## CYP71A19 (Cytochrome P450 71A19) in Arabidopsis thaliana [Q9T0K0]

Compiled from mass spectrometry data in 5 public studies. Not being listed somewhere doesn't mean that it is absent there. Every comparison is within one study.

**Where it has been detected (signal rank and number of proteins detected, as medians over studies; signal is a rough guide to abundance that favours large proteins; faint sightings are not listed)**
root — #2000 of 6200 (4 studies, 1800 to 2600)

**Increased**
seeds of Arabidopsis thaliana accession Cvi-0 vs seeds of Arabidopsis thaliana accession Col-0; Cvi-0 vs Col-0, imbibed seeds, polysomal fraction: 3.8× (n=3)

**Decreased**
roots of 14-day-old Arabidopsis thaliana seedlings grown on MS Gelzan plates; proUBQ10::sfGFP-MfnG (OMY-producing) vs wild type: 2.1× (n=3)
seeds of Arabidopsis thaliana accession Col-0; imbibed (48 h) vs freshly harvested seeds, polysomal fraction: 9.1× (n=3)